Rho GTPase activating protein 6 (Arhgap6), Rattus norvegicus [A0A8I6AAE4]

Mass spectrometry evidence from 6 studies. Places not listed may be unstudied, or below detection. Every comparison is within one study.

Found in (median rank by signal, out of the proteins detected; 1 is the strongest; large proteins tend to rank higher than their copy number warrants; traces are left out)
  spinal cord	#3400 of 7100 (1 study)
  primitive heart tube	#3900 of 7100 (1 study)
  hippocampus	#5500 of 8500 (2 studies, 5100 to 5900)
  INS-1E cells	#6300 of 10000 (1 study)

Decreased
  iE-DAP (24 h) vs untreated [rat alveolar macrophage NR8383 cells]: 1.6x (n=4)

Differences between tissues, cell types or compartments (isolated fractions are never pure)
  cytoplasm vs total lysate [Rattus norvegicus INS-1E cells]: 2x higher (n=3)